**CYFIP-related Rac1 interactor A (CYRIA) in Gallus gallus**

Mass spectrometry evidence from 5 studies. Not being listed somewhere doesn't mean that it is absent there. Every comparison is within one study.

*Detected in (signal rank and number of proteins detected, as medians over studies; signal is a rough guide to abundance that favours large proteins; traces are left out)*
  DF-1 cells [#1000 of 2800 (1 study)]
  DF-1 cells (Gallus gallus with Infectious bursal disease virus) [#1400 of 2900 (1 study)]
  brain [#2400 of 6300 (1 study)]
  DT40 cells [#2400 of 5100 (2 studies, 2300 to 2400)]
  bursa of Fabricius (Gallus gallus with Reticuloendotheliosis virus) [#3200 of 5600 (1 study)]